# rpl24 60S ribosomal protein L24 in Xenopus tropicalis [B0BMF6]

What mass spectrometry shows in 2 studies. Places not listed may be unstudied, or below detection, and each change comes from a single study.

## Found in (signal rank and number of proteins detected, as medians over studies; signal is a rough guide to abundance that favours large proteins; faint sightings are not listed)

  back skin | #440 of 2100 (1 study)
  embryo | #580 of 1900 (1 study)
  toe tip with claw | #680 of 2100 (1 study)
  toe tip | #800 of 2300 (1 study)

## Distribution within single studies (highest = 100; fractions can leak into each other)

  back skin 100, toe tip with claw 52, toe tip 33

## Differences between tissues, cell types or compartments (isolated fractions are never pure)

  clawless outer toe tips vs back skin — Xenopus tropicalis — 2.9-fold lower (n=3)